## Eukaryotic translation initiation factor 3 subunit E (PF3D7_0528200), Plasmodium falciparum

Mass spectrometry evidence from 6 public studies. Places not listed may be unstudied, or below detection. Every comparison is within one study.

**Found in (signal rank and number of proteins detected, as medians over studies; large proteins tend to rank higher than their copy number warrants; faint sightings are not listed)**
* gametocytes  rank 230 of 4300 (1 study)
* cultured cells  rank 290 of 3500 (3 studies, 260 to 440)
* asexual blood stage (Plasmodium falciparum with Homo sapiens)  rank 450 of 5900 (1 study)
* stage V gametocytes  rank 310 of 2300 (1 study)
* cultured cells (Plasmodium falciparum with Homo sapiens)  rank 420 of 2500 (1 study)